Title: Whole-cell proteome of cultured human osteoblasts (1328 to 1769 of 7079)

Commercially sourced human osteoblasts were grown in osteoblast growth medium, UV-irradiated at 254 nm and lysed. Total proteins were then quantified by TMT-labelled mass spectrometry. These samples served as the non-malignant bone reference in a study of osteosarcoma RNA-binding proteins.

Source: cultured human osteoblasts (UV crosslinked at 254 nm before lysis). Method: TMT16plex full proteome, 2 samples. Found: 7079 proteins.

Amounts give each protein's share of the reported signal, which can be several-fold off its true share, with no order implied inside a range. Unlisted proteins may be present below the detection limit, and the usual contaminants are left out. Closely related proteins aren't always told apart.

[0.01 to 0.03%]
gene	protein_name
ABCB7	ATP-binding cassette sub-family B member 7, mitochondrial
ABCD3	ATP-binding cassette sub-family D member 3
ABCF2	ATP-binding cassette sub-family F member 2
ABI1	Abl interactor 1
ACAD9	Complex I assembly factor ACAD9, mitochondrial
ACADM	Medium-chain specific acyl-CoA dehydrogenase, mitochondrial
ACOT7	Cytosolic acyl coenzyme A thioester hydrolase
ACTL6A	Actin-like protein 6A
ADA	Adenosine deaminase
ADAMTS1	A disintegrin and metalloproteinase with thrombospondin motifs 1
ADK	Adenosine kinase
ADSL	Adenylosuccinate lyase
AIDA	Axin interactor, dorsalization-associated protein
AKAP13	A-kinase anchor protein 13
AMPD2	AMP deaminase 2
ANK3	Ankyrin-3
ANKLE2	Ankyrin repeat and LEM domain-containing protein 2
ANKRD17	Ankyrin repeat domain-containing protein 17
ANP32A	Acidic leucine-rich nuclear phosphoprotein 32 family member A
AP2A2	AP-2 complex subunit alpha-2
AP2S1	AP-2 complex subunit sigma
APBB1IP	Amyloid beta A4 precursor protein-binding family B member 1-interacting protein
API5	Apoptosis inhibitor 5
APLP2	Amyloid beta precursor like protein 2
APP	Amyloid-beta precursor protein
AQR	RNA helicase aquarius
ARFGAP1	ADP-ribosylation factor GTPase-activating protein 1
ARFGAP2	ADP-ribosylation factor GTPase-activating protein 2
ARFGEF1	Brefeldin A-inhibited guanine nucleotide-exchange protein 1
ARHGEF1	Rho guanine nucleotide exchange factor 1
ARHGEF17	Rho guanine nucleotide exchange factor 17
ARMC6	Armadillo repeat-containing protein 6
ARMCX1	Armadillo repeat-containing X-linked protein 1
ASL	Argininosuccinate lyase
ASNA1	
ATG3	Ubiquitin-like-conjugating enzyme ATG3
ATP13A1	Endoplasmic reticulum transmembrane helix translocase
ATP2C1	Calcium-transporting ATPase
ATP5F1E	ATP synthase F(1) complex subunit epsilon, mitochondrial
ATP6AP1	ATPase, H+ transporting, lysosomal accessory protein 1, isoform CRA_c
BAG3	BAG family molecular chaperone regulator 3
BCAT1	Branched-chain-amino-acid aminotransferase, cytosolic
BIN1	Myc box-dependent-interacting protein 1
BLVRB	Flavin reductase (NADPH)
BPNT2	Golgi-resident adenosine 3',5'-bisphosphate 3'-phosphatase
BSG	Basigin
BTF3L4	Transcription factor BTF3
BUB3	Mitotic checkpoint protein BUB3
C16orf62	UPF0505 protein C16orf62
C1GALT1C1	C1GALT1-specific chaperone 1
C1orf198	Uncharacterized protein C1orf198
CACYBP	Calcyclin-binding protein
CAP2	Adenylyl cyclase-associated protein
CAPNS1	Calpain small subunit 1
CBX5	Chromobox protein homolog 5
CC2D1B	Coiled-coil and C2 domain-containing protein 1B
CCAR1	Cell division cycle and apoptosis regulator protein 1
CCDC22	Coiled-coil domain-containing protein 22
CCDC25	Coiled-coil domain-containing protein 25
CCDC47	PAT complex subunit CCDC47
CCDC6	Coiled-coil domain-containing protein 6
CCN1	CCN family member 1
CCZ1B	Vacuolar fusion protein CCZ1 homolog B
CD47	Leukocyte surface antigen CD47
CDC16	Cell division cycle protein 16 homolog
CDC23	Cell division cycle protein 23 homolog
CDC42	Cell division control protein 42 homolog
CDC42BPA	Serine/threonine-protein kinase MRCK alpha
CDC73	Parafibromin
CDK5RAP3	CDK5 regulatory subunit-associated protein 3
CDV3	Protein CDV3 homolog
CEBPZ	CCAAT/enhancer-binding protein zeta
CENPF	Centromere protein F
CHMP1B	Charged multivesicular body protein 1b
CHMP3	Charged multivesicular body protein 3
CIT	Citron Rho-interacting kinase
CKB	Creatine kinase B-type
CLASP2	CLIP-associating protein 2
CMTR1	Cap-specific mRNA (nucleoside-2'-O-)-methyltransferase 1
COG4	Conserved oligomeric Golgi complex subunit 4
COL8A1	Collagen alpha-1(VIII) chain
COMMD1	COMM domain-containing protein 1
COPG2	Coatomer subunit gamma-2
COPS6	COP9 signalosome complex subunit 6
CPSF1	Cleavage and polyadenylation specificity factor subunit 1
CPT2	Carnitine O-palmitoyltransferase 2, mitochondrial
CSNK2A1	Casein kinase II subunit alpha
CSNK2A2	Casein kinase II subunit alpha'
CSTF3	Cleavage stimulation factor subunit 3
CTR9	RNA polymerase-associated protein CTR9 homolog
CYP20A1	Cytochrome P450 20A1
CYP51A1	Lanosterol 14-alpha demethylase
DBNL	Drebrin-like protein
DCBLD2	Discoidin, CUB and LCCL domain-containing protein 2
DCTD	Deoxycytidylate deaminase
DDR2	Discoidin domain-containing receptor 2
DDX18	ATP-dependent RNA helicase DDX18
DDX23	Probable ATP-dependent RNA helicase DDX23
DDX27	Probable ATP-dependent RNA helicase DDX27
DDX39B	Spliceosome RNA helicase DDX39B
DHFR	Dihydrofolate reductase
DHX29	ATP-dependent RNA helicase DHX29
DHX36	ATP-dependent DNA/RNA helicase DHX36
DHX37	Probable ATP-dependent RNA helicase DHX37
DIAPH2	Diaphanous homolog 2 (Drosophila), isoform CRA_c
DIDO1	Death-inducer obliterator 1
DIP2B	Disco-interacting protein 2 homolog B
DNAJA1	DnaJ homolog subfamily A member 1
DNAJC2	DnaJ homolog subfamily C member 2
DNAJC9	DnaJ homolog subfamily C member 9
DNTTIP2	Deoxynucleotidyltransferase terminal-interacting protein 2
DPM1	Dolichol-phosphate mannosyltransferase subunit 1
DRG1	Developmentally-regulated GTP-binding protein 1
DTYMK	Thymidylate kinase
DYNC2H1	Cytoplasmic dynein 2 heavy chain 1
EBNA1BP2	EBNA1 binding protein 2, isoform CRA_d
ECE1	Endothelin-converting enzyme 1
ECH1	Delta(3,5)-Delta(2,4)-dienoyl-CoA isomerase, mitochondrial
EDF1	Endothelial differentiation-related factor 1
EHBP1	EH domain-binding protein 1
EHBP1L1	EH domain-binding protein 1-like protein 1
EHD4	EH domain-containing protein 4
EIF2B1	Translation initiation factor eIF2B subunit alpha
EIF2B3	Translation initiation factor eIF2B subunit gamma
EIF3J	Eukaryotic translation initiation factor 3 subunit J
EIF3M	Eukaryotic translation initiation factor 3 subunit M
EIF4E	Eukaryotic translation initiation factor 4E
EIF6	Eukaryotic translation initiation factor 6
ELAVL1	ELAV-like protein 1
ELP2	Elongator complex protein 2
ENTPD1	Ectonucleoside triphosphate diphosphohydrolase 1
EPG5	Ectopic P granules protein 5 homolog
EPN1	Epsin-1
EPS8L2	Epidermal growth factor receptor kinase substrate 8-like protein 2
ERLIN1	Erlin-1
ERO1A	ERO1-like protein alpha
EXOC3	Exocyst complex component 3
EXOC4	Exocyst complex component 4
EXOC6B	Exocyst complex component 6B
FABP3	Fatty acid-binding protein, heart
FABP5	Fatty acid-binding protein 5
FAM114A2	Protein FAM114A2
FARSA	Phenylalanine--tRNA ligase alpha subunit
FDXR	NADPH:adrenodoxin oxidoreductase, mitochondrial
FNBP1	FNBP1 protein
FTSJ3	pre-rRNA 2'-O-ribose RNA methyltransferase FTSJ3
FUS	RNA-binding protein FUS
FXR1	RNA-binding protein FXR1
GAK	Cyclin-G-associated kinase
GALK1	Galactokinase
GBP1	Guanylate-binding protein 1
GBP2	Guanylate-binding protein 2
GCDH	Glutaryl-CoA dehydrogenase, mitochondrial
GNE	Bifunctional UDP-N-acetylglucosamine 2-epimerase/N-acetylmannosamine kinase
GOLGA1	Golgin subfamily A member 1
GOLM1	Golgi membrane protein 1
GOLM2	Protein GOLM2
GOLPH3	Golgi phosphoprotein 3
GTF2F2	General transcription factor IIF subunit 2
HADH	Hydroxyacyl-coenzyme A dehydrogenase, mitochondrial
HDGF	Hepatoma-derived growth factor
HEXA	Beta-hexosaminidase
HIP1	Huntingtin-interacting protein 1
HLA-DRB1	HLA class II histocompatibility antigen, DRB1 beta chain
HMGB2	High mobility group protein B2
HS1BP3	HCLS1-binding protein 3
HSDL2	Hydroxysteroid dehydrogenase-like protein 2
HSPA4L	Heat shock 70 kDa protein 4L
IDH3B	Isocitrate dehydrogenase
IDH3G	Isocitrate dehydrogenase [NAD] subunit gamma, mitochondrial
IK	Protein Red
INPPL1	Phosphatidylinositol 3,4,5-trisphosphate 5-phosphatase 2
IPO4	Importin-4
IST1	IST1 homolog
ITGB5	Integrin beta-5
ITSN2	Intersectin-2
IWS1	Protein IWS1 homolog
JAK1	Tyrosine-protein kinase JAK1
KIAA1033	WASH complex subunit 7
KIAA1217	Sickle tail protein homolog
KIF2A	Kinesin-like protein KIF2A
KIFBP	KIF-binding protein
KLC2	Kinesin light chain 2
KNTC1	Kinetochore-associated protein 1
KYAT3	Kynurenine--oxoglutarate transaminase 3
LAMB2	Laminin subunit beta-2
LARP7	La-related protein 7
LARS2	Leucine--tRNA ligase, mitochondrial
LBR	Delta(14)-sterol reductase LBR
LETM1	Mitochondrial proton/calcium exchanger protein
LNPEP	Leucyl-cystinyl aminopeptidase
LPP	Lipoma-preferred partner
LRBA	Lipopolysaccharide-responsive and beige-like anchor protein
LRRFIP2	Leucine-rich repeat flightless-interacting protein 2
LTN1	E3 ubiquitin-protein ligase listerin
MACROH2A1	Core histone macro-H2A.1
MAP4K4	Mitogen-activated protein kinase kinase kinase kinase 4
MAT2B	Methionine adenosyltransferase 2 subunit beta
MAVS	Mitochondrial antiviral-signaling protein
ME1	NADP-dependent malic enzyme
METAP1	Methionine aminopeptidase 1
METAP2	Methionine aminopeptidase 2
MGAT1	Alpha-1,3-mannosyl-glycoprotein 2-beta-N-acetylglucosaminyltransferase
MICAL1	[F-actin]-monooxygenase MICAL1
MLLT4	Afadin
MMS19	MMS19 nucleotide excision repair protein homolog
MRPL17	Large ribosomal subunit protein bL17m
MRPL3	39S ribosomal protein L3, mitochondrial
MRPL37	Large ribosomal subunit protein mL37
MRTO4	mRNA turnover protein 4 homolog
MSH2	DNA mismatch repair protein Msh2
MSH6	DNA mismatch repair protein Msh6
MTA2	Metastasis-associated protein MTA2
MTAP	S-methyl-5'-thioadenosine phosphorylase
MTOR	Serine/threonine-protein kinase mTOR
MYCBP2	E3 ubiquitin-protein ligase MYCBP2
MYL9	Myosin regulatory light polypeptide 9
MYO18A	Unconventional myosin-XVIIIa
NAA25	N-alpha-acetyltransferase 25, NatB auxiliary subunit
NAA50	N-alpha-acetyltransferase 50
NADK2	NAD kinase 2, mitochondrial
NAP1L4	Nucleosome assembly protein 1-like 4
NASP	Nuclear autoantigenic sperm protein
NCEH1	Neutral cholesterol ester hydrolase 1
NCOR2	Nuclear receptor corepressor 2
NDUFA10	NADH dehydrogenase [ubiquinone] 1 alpha subcomplex subunit 10, mitochondrial
NDUFA12	NADH dehydrogenase [ubiquinone] 1 alpha subcomplex subunit 12
NDUFA4	Cytochrome c oxidase subunit NDUFA4
NDUFB9	NADH dehydrogenase [ubiquinone] 1 beta subcomplex subunit 9
NDUFS3	NADH dehydrogenase [ubiquinone] iron-sulfur protein 3, mitochondrial
NDUFV3	NADH dehydrogenase [ubiquinone] flavoprotein 3, mitochondrial
NFKB1	Nuclear factor NF-kappa-B p105 subunit
NIPSNAP3A	Protein NipSnap homolog 3A
NMT1	Glycylpeptide N-tetradecanoyltransferase 1
NOLC1	Nucleolar and coiled-body phosphoprotein 1
NOP2	28S rRNA (cytosine(4447)-C(5))-methyltransferase
NOP56	Nucleolar protein 56
NRDC	Nardilysin
NT5DC2	5'-nucleotidase domain-containing protein 2
NUB1	NEDD8 ultimate buster 1
NUDCD1	NudC domain-containing protein 1
NUFIP2	FMR1-interacting protein NUFIP2
NUP107	Nuclear pore complex protein Nup107
NUP133	Nuclear pore complex protein Nup133
NUP188	Nucleoporin NUP188
NUP54	Nucleoporin p54
NXF1	Nuclear RNA export factor 1
OCRL	Inositol polyphosphate 5-phosphatase OCRL
OGT	UDP-N-acetylglucosamine--peptide N-acetylglucosaminyltransferase 110 kDa subunit
OS9	Protein OS-9
OSBPL3	Oxysterol-binding protein-related protein 3
OSBPL8	Oxysterol-binding protein-related protein 8
P3H4	Synaptonemal complex protein SC65
PACSIN2	Protein kinase C and casein kinase substrate in neurons protein 2
PBRM1	Protein polybromo-1
PCBP2	Poly(rC)-binding protein 2
PCYT1A	Choline-phosphate cytidylyltransferase A
PCYT2	Ethanolamine-phosphate cytidylyltransferase
PDAP1	28 kDa heat- and acid-stable phosphoprotein
PDCD10	Programmed cell death protein 10
PDCD4	Programmed cell death protein 4
PDCD5	Programmed cell death protein 5
PDE4DIP	Myomegalin
PDLIM2	PDZ and LIM domain protein 2
PDS5B	Sister chromatid cohesion protein PDS5 homolog B
PEAK1	Inactive tyrosine-protein kinase PEAK1
PELO	Protein pelota homolog
PFDN2	Prefoldin subunit 2
PITPNA	Phosphatidylinositol transfer protein alpha isoform
PLCB4	1-phosphatidylinositol 4,5-bisphosphate phosphodiesterase beta-4
PLXNA1	Plexin-A1
PMPCA	Mitochondrial-processing peptidase subunit alpha
PMVK	Phosphomevalonate kinase
PNPT1	Polyribonucleotide nucleotidyltransferase 1, mitochondrial
POGLUT2	Protein O-glucosyltransferase 2
POGLUT3	Protein O-glucosyltransferase 3
POLDIP3	Polymerase delta-interacting protein 3
PPA1	Inorganic pyrophosphatase
PPFIA1	Liprin-alpha-1
PPM1G	Protein phosphatase 1G
PPME1	Protein phosphatase methylesterase 1
PPP1R7	Protein phosphatase 1 regulatory subunit 7
PPP4R1	Serine/threonine-protein phosphatase 4 regulatory subunit 1
PREX1	Phosphatidylinositol 3,4,5-trisphosphate-dependent Rac exchanger 1 protein
PRKRA	Interferon-inducible double-stranded RNA-dependent protein kinase activator A
PRPF4	U4/U6 small nuclear ribonucleoprotein Prp4
PSD3	PH and SEC7 domain-containing protein 3
PSMB1	Proteasome subunit beta type-1
PSMD4	26S proteasome non-ATPase regulatory subunit 4
PSMD7	26S proteasome non-ATPase regulatory subunit 7
PSME4	Proteasome activator complex subunit 4
PSPC1	Paraspeckle component 1
PTCD3	Small ribosomal subunit protein mS39
PTGES3	Prostaglandin E synthase 3
PTPN12	Tyrosine-protein phosphatase non-receptor type 12
PUM1	Pumilio homolog 1
PURA	Transcriptional activator protein Pur-alpha
PWP1	Periodic tryptophan protein 1 homolog
PXDN	Peroxidasin homolog
QARS1	Glutamine--tRNA ligase
QDPR	Dihydropteridine reductase
RAB11FIP5	Rab11 family-interacting protein 5
RAB13	Ras-related protein Rab-13
RAB32	Ras-related protein Rab-32
RAB3B	Ras-related protein Rab-3B
RANBP3	Ran-binding protein 3
RAP1B	Ras-related protein Rap-1b
RBM12	RNA-binding protein 12
RBM39	RNA-binding protein 39
RBMX	RNA-binding motif protein, X chromosome
RCN2	Reticulocalbin-2
REPS1	RalBP1-associated Eps domain-containing protein 1
RFC4	Replication factor C subunit 4
RFTN1	Raftlin
RHEB	GTP-binding protein Rheb
RICTOR	Rapamycin-insensitive companion of mTOR
RIF1	Telomere-associated protein RIF1
RMDN3	Regulator of microtubule dynamics protein 3
RNF20	E3 ubiquitin-protein ligase BRE1A
RP2	Protein XRP2
RPL22L1	60S ribosomal protein L22-like 1
RPL26	Large ribosomal subunit protein uL24
RPL27	60S ribosomal protein L27
RPL32	60S ribosomal protein L32
RPL37A	Large ribosomal subunit protein eL43
RPS14	Small ribosomal subunit protein uS11
RPS23	Small ribosomal subunit protein uS12
RRAGA	Ras-related GTP-binding protein A
RRP12	RRP12-like protein
RRP1B	Ribosomal RNA processing protein 1 homolog B
RTF1	RNA polymerase-associated protein RTF1 homolog
RWDD1	RWD domain-containing protein 1
SAE1	SUMO-activating enzyme subunit 1
SAMD9	Sterile alpha motif domain-containing protein 9
SAMM50	Sorting and assembly machinery component 50 homolog
SART1	U4/U6.U5 tri-snRNP-associated protein 1
SCAMP3	Secretory carrier-associated membrane protein 3
SCIN	Scinderin
SCRIB	Protein scribble homolog
SCYL2	SCY1-like protein 2
SDF4	45 kDa calcium-binding protein
SEC24B	Protein transport protein Sec24B
SEMA7A	Semaphorin-7A
SERPINB8	Serpin B8
SERPINE1	Plasminogen activator inhibitor 1
SFXN1	Sideroflexin-1
SH3BGRL	Adapter SH3BGRL
SH3KBP1	SH3 domain-containing kinase-binding protein 1
SHROOM3	Protein Shroom3
SIL1	Nucleotide exchange factor SIL1
SIPA1L1	Signal-induced proliferation-associated 1-like protein 1
SLC12A4	Solute carrier family 12 member 4
SLC14A1	Urea transporter 1
SLC25A11	Mitochondrial 2-oxoglutarate/malate carrier protein
SLC25A5	ADP/ATP translocase 2
SLC3A2	4F2 cell-surface antigen heavy chain
SMARCA5	SWI/SNF-related matrix-associated actin-dependent regulator of chromatin subfamily A member 5
SMARCC2	SWI/SNF complex subunit SMARCC2
SMG1	Serine/threonine-protein kinase SMG1
SMTN	Smoothelin
SNAP23	Synaptosomal-associated protein 23
SNRNP70	U1 small nuclear ribonucleoprotein 70 kDa
SNRPA	U1 small nuclear ribonucleoprotein A
SNW1	SNW domain-containing protein 1
SNX12	Sorting nexin-12
SNX27	Sorting nexin-27
SNX3	Sorting nexin-3
SNX5	Sorting nexin-5
SON	Protein SON
SORBS2	Sorbin and SH3 domain-containing protein 2
SORBS3	Vinexin
SRM	Spermidine synthase
SRP14	Signal recognition particle 14 kDa protein
SRP9	Signal recognition particle 9 kDa protein
SRSF3	Serine/arginine-rich splicing factor 3
SRSF7	Serine/arginine-rich-splicing factor 7
STAM2	Signal transducing adapter molecule 2
STAU1	Double-stranded RNA-binding protein Staufen homolog 1
STOML2	Stomatin-like protein 2, mitochondrial
STRN	Striatin
SUCLG1	Succinate--CoA ligase [ADP/GDP-forming] subunit alpha, mitochondrial
SUN2	SUN domain-containing protein 2
SYNC	Syncoilin
SYPL1	Synaptophysin-like protein 1
TAB1	TGF-beta-activated kinase 1 and MAP3K7-binding protein 1
TAP1	Antigen peptide transporter 1
TAP2	Antigen peptide transporter 2
TBC1D10A	TBC1 domain family member 10A
TBC1D2	TBC1 domain family member 2A
TBC1D2B	TBC1 domain family member 2B
TBC1D5	TBC1 domain family member 5
TBC1D9B	TBC1 domain family member 9B
TBCA	Tubulin-specific chaperone A
TBCD	Tubulin-specific chaperone D
TBK1	Serine/threonine-protein kinase TBK1
TBL2	Transducin beta-like protein 2
TCERG1	Transcription elongation regulator 1
TFAM	Transcription factor A, mitochondrial
THOC2	THO complex subunit 2
THOP1	Thimet oligopeptidase
TMEM263	Transmembrane protein 263
TNPO3	Transportin-3
TOR1AIP2	Torsin-1A-interacting protein 2
TPP1	Tripeptidyl-peptidase 1
TPT1	Translationally-controlled tumor protein
TRIP4	Activating signal cointegrator 1
TRMT10C	tRNA methyltransferase 10 homolog C
TRNT1	CCA tRNA nucleotidyltransferase 1, mitochondrial
TRRAP	Transformation/transcription domain-associated protein
TSR1	Pre-rRNA-processing protein TSR1 homolog
TST	Thiosulfate sulfurtransferase
TUBGCP3	Gamma-tubulin complex component 3
TWF1	Twinfilin-1
TXN	Thioredoxin
U2SURP	U2 snRNP-associated SURP motif-containing protein
UBA2	SUMO-activating enzyme subunit 2
UBE2K	Ubiquitin-conjugating enzyme E2 K
UBE2L3	Ubiquitin-conjugating enzyme E2 L3
UBE2M	NEDD8-conjugating enzyme Ubc12
UBE2O	(E3-independent) E2 ubiquitin-conjugating enzyme
UBE2Z	Ubiquitin-conjugating enzyme E2 Z
UBE3C	Ubiquitin-protein ligase E3C
UBLCP1	Ubiquitin-like domain-containing CTD phosphatase 1
UBR5	E3 ubiquitin-protein ligase UBR5
UBXN6	UBX domain-containing protein 6
UFC1	Ubiquitin-fold modifier-conjugating enzyme 1
UQCRC1	Cytochrome b-c1 complex subunit 1, mitochondrial
UQCRFS1	Cytochrome b-c1 complex subunit Rieske, mitochondrial
USP10	Ubiquitin carboxyl-terminal hydrolase 10
UTP4	U3 small nucleolar RNA-associated protein 4 homolog
VAMP7	Vesicle-associated membrane protein 7
VCAM1	Vascular cell adhesion protein 1
VCPIP1	Deubiquitinating protein VCPIP1
VPS11	Vacuolar protein sorting 11 (Yeast), isoform CRA_a
VPS29	Vacuolar protein sorting-associated protein 29
VTA1	Chromosome 6 open reading frame 55, isoform CRA_b
VWA8	von Willebrand factor A domain-containing protein 8
WAPL	Wings apart-like protein homolog
WBP11	WW domain-binding protein 11
XPOT	Exportin-T
XRN1	5'-3' exoribonuclease 1
ZC3H15	Zinc finger CCCH domain-containing protein 15